Protein content of reconstructed human epidermis, including a sample exposed to phthalic anhydride [1-259 of 1036]

Reconstructed human epidermis is a stratified, differentiating layer of human keratinocytes grown at an air–liquid interface as a stand-in for real skin. These samples were used to study phthalic anhydride, a respiratory sensitizer that reacts with nucleophilic amino acids, mainly lysine, to form covalent protein adducts. The pooled material combines epidermis exposed on its surface to phthalic anhydride with unexposed epidermis.

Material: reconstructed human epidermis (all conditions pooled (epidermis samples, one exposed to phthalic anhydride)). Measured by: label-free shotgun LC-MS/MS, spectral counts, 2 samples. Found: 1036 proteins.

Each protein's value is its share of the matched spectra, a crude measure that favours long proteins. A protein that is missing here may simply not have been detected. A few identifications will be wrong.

• FLG, Filaggrin [5.3%]
• KRT1, Keratin, type II cytoskeletal 1 [4.3%]
• KRT14, Keratin, type I cytoskeletal 14 [3.9%]
• KRT10, Keratin, type I cytoskeletal 10 [3.8%]
• KRT6A, Keratin, type II cytoskeletal 6A [3.6%]
• DSP, Desmoplakin [2.1%]
• FLG2, Filaggrin-2 [2%]
• KRT2, Keratin, type II cytoskeletal 2 epidermal [1.9%]
• KRT5, Keratin, type II cytoskeletal 5 [1.7%]
• KRT16, Keratin, type I cytoskeletal 16 [1.6%]
• KRT17, Keratin, type I cytoskeletal 17 [0.98%]
• PLEC, Plectin [0.98%]
• AHNAK, Neuroblast differentiation-associated protein AHNAK [0.92%]
• MYH9, Myosin-9 [0.85%]
• ACTB, Actin, cytoplasmic 1 [0.84%]
• TCHH, Trichohyalin [0.82%]
• GAPDH, Glyceraldehyde-3-phosphate dehydrogenase [0.81%]
• SBSN, Suprabasin [0.76%]
• CASP14, Caspase-14 [0.71%]
• ANXA2, Annexin A2 [0.69%]
• PKM, Pyruvate kinase PKM [0.66%]
• SERPINB3, Serpin B3 [0.63%]
• IVL, Involucrin [0.61%]
• JUP, Junction plakoglobin [0.58%]
• S100A9, Protein S100-A9 [0.58%]
• EEF2, Elongation factor 2 [0.56%]
• BLMH, Bleomycin hydrolase [0.55%]
• SFN, 14-3-3 protein sigma [0.54%]
• HSPB1, Heat shock protein beta-1 [0.5%]
• ENO1, Alpha-enolase [0.49%]
• FASN, Fatty acid synthase [0.49%]
• ACTN4, Alpha-actinin-4 [0.49%]
• LDHA, L-lactate dehydrogenase A chain [0.48%]
• HAL, Histidine ammonia-lyase [0.45%]
• HSPA5, Endoplasmic reticulum chaperone BiP [0.44%]
• HSPA8, Heat shock cognate 71 kDa protein [0.44%]
• FLNA, Filamin-A [0.43%]
• VCP, Transitional endoplasmic reticulum ATPase [0.43%]
• LMNA, Prelamin-A/C [0.42%]
• FABP5, Fatty acid-binding protein 5 [0.42%]
• PPL, Periplakin [0.42%]
• LGALS7, Galectin-7 [0.41%]
• TUBB, Tubulin beta chain [0.41%]
• S100A8, Protein S100-A8 [0.4%]
• EPPK1, Epiplakin [0.38%]
• TUBA1B, Tubulin alpha-1B chain [0.38%]
• AZGP1, Zinc-alpha-2-glycoprotein [0.38%]
• ALDOA, Fructose-bisphosphate aldolase A [0.35%]
• PGK1, Phosphoglycerate kinase 1 [0.35%]
• HSP90AA1, Heat shock protein HSP 90-alpha [0.33%]
• ARG1, Arginase-1 [0.33%]
• FLNB, Filamin-B [0.33%]
• EEF1A1, Elongation factor 1-alpha 1 [0.31%]
• A2ML1, Alpha-2-macroglobulin-like protein 1 [0.31%]
• TPI1, Triosephosphate isomerase [0.3%]
• DSG1, Desmoglein-1 [0.3%]
• ANXA1, Annexin A1 [0.29%]
• MSN, Moesin [0.29%]
• CLTC, Clathrin heavy chain 1 [0.28%]
• P4HB, Protein disulfide-isomerase [0.27%]
• TKT, Transketolase [0.27%]
• PDIA3, Protein disulfide-isomerase A3 [0.25%]
• SERPINB5, Serpin B5 [0.25%]
• TPM4, Tropomyosin alpha-4 chain [0.25%]
• PKP1, Plakophilin-1 [0.25%]
• TGM3, Protein-glutamine gamma-glutamyltransferase E [0.24%]
• GGCT, Gamma-glutamylcyclotransferase [0.24%]
• KRT78, Keratin, type II cytoskeletal 78 [0.23%]
• SPRR1B, Cornifin-B [0.23%]
• HSPA1A, Heat shock 70 kDa protein 1A [0.23%]
• CALR, Calreticulin [0.22%]
• HSP90AB1, Heat shock protein HSP 90-beta [0.22%]
• PRDX1, Peroxiredoxin-1 [0.22%]
• EIF4A1, Eukaryotic initiation factor 4A-I [0.22%]
• DSC1, Desmocollin-1 [0.21%]
• TGM1, Protein-glutamine gamma-glutamyltransferase K [0.2%]
• CAT, Catalase [0.2%]
• PPIA, Peptidyl-prolyl cis-trans isomerase A [0.2%]
• ATP5F1A, ATP synthase F(1) complex subunit alpha, mitochondrial [0.2%]
• GDI2, Rab GDP dissociation inhibitor beta [0.19%]
• HSP90B1, Endoplasmin [0.19%]
• GPI, Glucose-6-phosphate isomerase [0.19%]
• YWHAZ, 14-3-3 protein zeta/delta [0.19%]
• PGAM1, Phosphoglycerate mutase 1 [0.19%]
• GSTP1, Glutathione S-transferase P [0.18%]
• RPL4, Large ribosomal subunit protein uL4 [0.18%]
• AHNAK2, Protein AHNAK2 [0.18%]
• H4C1, Histone H4 [0.18%]
• SLC25A5, ADP/ATP translocase 2 [0.18%]
• RPS3, Small ribosomal subunit protein uS3 [0.18%]
• EVPL, Envoplakin [0.18%]
• HSPD1, 60 kDa heat shock protein, mitochondrial [0.18%]
• PKP3, Plakophilin-3 [0.17%]
• ATP5F1B, ATP synthase F(1) complex subunit beta, mitochondrial [0.17%]
• CKAP4, Cytoskeleton-associated protein 4 [0.17%]
• CAPN1, Calpain-1 catalytic subunit [0.16%]
• EEF1G, Elongation factor 1-gamma [0.16%]
• FSCN1, Fascin [0.16%]
• IQGAP1, Ras GTPase-activating-like protein IQGAP1 [0.16%]
• TXN, Thioredoxin [0.16%]
• HRNR, Hornerin [0.15%]
• CTSD, Cathepsin D [0.15%]
• TRIM29, Tripartite motif-containing protein 29 [0.15%]
• KRT6C, Keratin, type II cytoskeletal 6C [0.15%]
• S100A7, Protein S100-A7 [0.15%]
• CSTA, Cystatin-A [0.15%]
• HNRNPA1, Heterogeneous nuclear ribonucleoprotein A1 [0.15%]
• KRT15, Keratin, type I cytoskeletal 15 [0.15%]
• YWHAE, 14-3-3 protein epsilon [0.14%]
• S100A14, Protein S100-A14 [0.14%]
• EZR, Ezrin [0.14%]
• PLS3, Plastin-3 [0.14%]
• DYNC1H1, Cytoplasmic dynein 1 heavy chain 1 [0.14%]
• RACK1, Small ribosomal subunit protein RACK1 [0.14%]
• KRT77, Keratin, type II cytoskeletal 1b [0.14%]
• UBA1, Ubiquitin-like modifier-activating enzyme 1 [0.14%]
• ECM1, Extracellular matrix protein 1 [0.14%]
• GSN, Gelsolin [0.14%]
• RNASE7, Ribonuclease 7 [0.13%]
• KPRP, Keratinocyte proline-rich protein [0.13%]
• RPS4X, Small ribosomal subunit protein eS4, X isoform [0.13%]
• MDH2, Malate dehydrogenase, mitochondrial [0.13%]
• NME2, Nucleoside diphosphate kinase B [0.13%]
• PYGL, Glycogen phosphorylase, liver form [0.13%]
• DDX3X, ATP-dependent RNA helicase DDX3X [0.13%]
• CAP1, Adenylyl cyclase-associated protein 1 [0.13%]
• KLK7, Kallikrein-7 [0.13%]
• CTSC, Dipeptidyl peptidase 1 [0.13%]
• ACTN1, Alpha-actinin-1 [0.13%]
• PDCD6IP, Programmed cell death 6-interacting protein [0.13%]
• S100A2, Protein S100-A2 [0.13%]
• IDE, Insulin-degrading enzyme [0.13%]
• SPTAN1, Spectrin alpha chain, non-erythrocytic 1 [0.12%]
• SERPINB1, Leukocyte elastase inhibitor [0.12%]
• CCT3, T-complex protein 1 subunit gamma [0.12%]
• VDAC1, Non-selective voltage-gated ion channel VDAC1 [0.12%]
• PNP, Purine nucleoside phosphorylase [0.12%]
• RPS27A, Ubiquitin-ribosomal protein eS31 fusion protein [0.12%]
• ANXA5, Annexin A5 [0.12%]
• POF1B, Protein POF1B [0.12%]
• SERPINB8, Serpin B8 [0.12%]
• RNH1, Ribonuclease inhibitor [0.12%]
• CKMT1A, Creatine kinase U-type, mitochondrial [0.12%]
• S100A10, Protein S100-A10 [0.12%]
• LDHB, L-lactate dehydrogenase B chain [0.12%]
• S100A16, Protein S100-A16 [0.11%]
• ANXA8, Annexin A8 [0.11%]
• RPN1, Dolichyl-diphosphooligosaccharide--protein glycosyltransferase subunit 1 [0.11%]
• NDRG1, Protein NDRG1 [0.11%]
• HNRNPK, Heterogeneous nuclear ribonucleoprotein K [0.11%]
• GSDMA, Gasdermin-A [0.11%]
• RPL7A, Large ribosomal subunit protein eL8 [0.11%]
• AKR1C1, Aldo-keto reductase family 1 member C1 [0.11%]
• RPS9, Small ribosomal subunit protein uS4 [0.11%]
• SERPINB13, Serpin B13 [0.11%]
• S100A11, Protein S100-A11 [0.11%]
• RPL3, Large ribosomal subunit protein uL3 [0.11%]
• IDH1, Isocitrate dehydrogenase [NADP] cytoplasmic [0.11%]
• RPL6, Large ribosomal subunit protein eL6 [0.1%]
• ACTR3, Actin-related protein 3 [0.1%]
• PRDX2, Peroxiredoxin-2 [0.1%]
• CAST, Calpastatin [0.1%]
• SERPINB12, Serpin B12 [0.1%]
• VCL, Vinculin [0.1%]
• EIF3A, Eukaryotic translation initiation factor 3 subunit A [0.1%]
• RPTN, Repetin [0.1%]
• RPL5, Large ribosomal subunit protein uL18 [0.1%]
• TAGLN2, Transgelin-2 [0.098%]
• RPS12, Small ribosomal subunit protein eS12 [0.098%]
• HNRNPU, Heterogeneous nuclear ribonucleoprotein U [0.098%]
• CANX, Calnexin [0.097%]
• CBR1, Carbonyl reductase [NADPH] 1 [0.097%]
• DHCR24, Delta(24)-sterol reductase [0.097%]
• NPEPPS, Puromycin-sensitive aminopeptidase [0.097%]
• RPL8, Large ribosomal subunit protein uL2 [0.095%]
• RPS3A, Small ribosomal subunit protein eS1 [0.095%]
• HNRNPM, Heterogeneous nuclear ribonucleoprotein M [0.095%]
• DSC3, Desmocollin-3 [0.095%]
• SERPINB4, Serpin B4 [0.094%]
• PGD, 6-phosphogluconate dehydrogenase, decarboxylating [0.093%]
• SERPINB2, Plasminogen activator inhibitor 2 [0.093%]
• ACLY, ATP-citrate synthase [0.093%]
• DMKN, Dermokine [0.093%]
• ANXA3, Annexin A3 [0.093%]
• RPLP2, Large ribosomal subunit protein P2 [0.092%]
• CFL1, Cofilin-1 [0.091%]
• H2BC5, Histone H2B type 1-D [0.091%]
• ARF1, ADP-ribosylation factor 1 [0.091%]
• PEBP1, Phosphatidylethanolamine-binding protein 1 [0.091%]
• HSD17B4, Peroxisomal multifunctional enzyme type 2 [0.091%]
• AHCY, Adenosylhomocysteinase [0.09%]
• KRT6B, Keratin, type II cytoskeletal 6B [0.09%]
• RPL10A, Large ribosomal subunit protein uL1 [0.09%]
• NPM1, Nucleophosmin [0.089%]
• HNRNPA2B1, Heterogeneous nuclear ribonucleoproteins A2/B1 [0.088%]
• ALDOC, Fructose-bisphosphate aldolase C [0.088%]
• H2AC7, Histone H2A type 1-D [0.088%]
• PCBP1, Poly(rC)-binding protein 1 [0.087%]
• KRT80, Keratin, type II cytoskeletal 80 [0.087%]
• PSMA6, Proteasome subunit alpha type-6 [0.087%]
• KLK10, Kallikrein-10 [0.087%]
• RPLP0, Large ribosomal subunit protein uL10 [0.087%]
• RPS2, Small ribosomal subunit protein uS5 [0.087%]
• SFPQ, Splicing factor, proline- and glutamine-rich [0.087%]
• RPL7, Large ribosomal subunit protein uL30 [0.087%]
• KRT79, Keratin, type II cytoskeletal 79 [0.086%]
• RPS11, Small ribosomal subunit protein uS17 [0.086%]
• CCT8, T-complex protein 1 subunit theta [0.086%]
• HK1, Hexokinase-1 [0.086%]
• EPRS1, Bifunctional glutamate/proline--tRNA ligase [0.086%]
• PFN1, Profilin-1 [0.085%]
• RPS18, Small ribosomal subunit protein uS13 [0.085%]
• CSTB, Cystatin-B [0.085%]
• GANAB, Neutral alpha-glucosidase AB [0.085%]
• PYGB, Glycogen phosphorylase, brain form [0.084%]
• KRT9, Keratin, type I cytoskeletal 9 [0.084%]
• CCT2, T-complex protein 1 subunit beta [0.084%]
• RPS13, Small ribosomal subunit protein uS15 [0.082%]
• SERBP1, SERPINE1 mRNA-binding protein 1 [0.082%]
• EIF5A, Eukaryotic translation initiation factor 5A-1 [0.082%]
• RAB7A, Ras-related protein Rab-7a [0.081%]
• ASPRV1, Retroviral-like aspartic protease 1 [0.081%]
• ITGB4, Integrin beta-4 [0.081%]
• ACTA1, Actin, alpha skeletal muscle [0.081%]
• TPT1, Translationally-controlled tumor protein [0.08%]
• HSPE1, 10 kDa heat shock protein, mitochondrial [0.08%]
• G6PD, Glucose-6-phosphate 1-dehydrogenase [0.08%]
• SULT2B1, Sulfotransferase 2B1 [0.08%]
• PRDX6, Peroxiredoxin-6 [0.08%]
• YBX3, Y-box-binding protein 3 [0.079%]
• ME1, NADP-dependent malic enzyme [0.079%]
• RPS8, Small ribosomal subunit protein eS8 [0.078%]
• GOT2, Aspartate aminotransferase, mitochondrial [0.078%]
• WDR1, WD repeat-containing protein 1 [0.077%]
• TUBB2A, Tubulin beta-2A chain [0.077%]
• CTNNA1, Catenin alpha-1 [0.077%]
• RPSA, Small ribosomal subunit protein uS2 [0.077%]
• CPA4, Carboxypeptidase A4 [0.076%]
• DSG3, Desmoglein-3 [0.076%]
• KRT4, Keratin, type II cytoskeletal 4 [0.076%]
• VDAC2, Non-selective voltage-gated ion channel VDAC2 [0.076%]
• CLIC1, Chloride intracellular channel protein 1 [0.076%]
• PSMA7, Proteasome subunit alpha type-7 [0.075%]
• KRT23, Keratin, type I cytoskeletal 23 [0.075%]
• GM2A, Ganglioside GM2 activator [0.075%]
• PPIB, Peptidyl-prolyl cis-trans isomerase B [0.075%]
• YWHAQ, 14-3-3 protein theta [0.074%]
• PA2G4, Proliferation-associated protein 2G4 [0.074%]
• PARK7, Parkinson disease protein 7 [0.074%]
• LGALS3, Galectin-3 [0.074%]
• CTTN, Src substrate cortactin [0.074%]
• PGM2, Phosphopentomutase [0.073%]
• PPP2R1A, Serine/threonine-protein phosphatase 2A 65 kDa regulatory subunit A alpha isoform [0.073%]
• RPL13, Large ribosomal subunit protein eL13 [0.073%]
• ACTR2, Actin-related protein 2 [0.073%]
• PDIA6, Protein disulfide-isomerase A6 [0.073%]
• RPS16, Small ribosomal subunit protein uS9 [0.072%]
• AKR1B10, Aldo-keto reductase family 1 member B10 [0.072%]
• RPL10, Large ribosomal subunit protein uL16 [0.072%]

The top of the list is dominated by markers of terminal keratinocyte differentiation: filaggrin and filaggrin-2, the suprabasal keratins 1, 10 and 2, involucrin, caspase-14, and histidine ammonia-lyase, which breaks down histidine released from filaggrin. Basal keratins 5 and 14 sit alongside keratins 6A, 16 and 17, which are typical of activated or regenerating epidermis and commonly high in reconstructed skin models. Spectral counts tend to favour large proteins such as filaggrin, desmoplakin and plectin, so their rank may overstate their molar abundance.